Title: Sim1 Single-minded homolog 1, Mus musculus

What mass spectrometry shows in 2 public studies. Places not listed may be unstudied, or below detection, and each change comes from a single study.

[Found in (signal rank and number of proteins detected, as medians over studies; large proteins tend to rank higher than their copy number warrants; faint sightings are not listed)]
• kidney — #4100 of 6600 (1 study)
• liver — #4400 of 6600 (1 study)

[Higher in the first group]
• kidney of C57BL/6J mice; 4 weeks vs 1 week of age: 3-fold (n=10)
• liver of C57BL/6J mice; 4 weeks vs 1 week of age: 2.5-fold (n=10)
• spleen of C57BL/6J mice; 4 weeks vs 1 week of age: 2.2-fold (n=10)